# Gapdh – Glyceraldehyde-3-phosphate dehydrogenase, Cavia porcellus [B5AN23]

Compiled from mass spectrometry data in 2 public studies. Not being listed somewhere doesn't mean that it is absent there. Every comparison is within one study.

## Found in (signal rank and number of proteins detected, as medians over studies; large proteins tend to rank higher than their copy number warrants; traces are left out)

retina; no. 1 of 6600 (1 study)
cochlea; no. 7 of 1300 (1 study)
choroid; no. 37 of 6700 (1 study)
sclera; no. 58 of 6100 (1 study)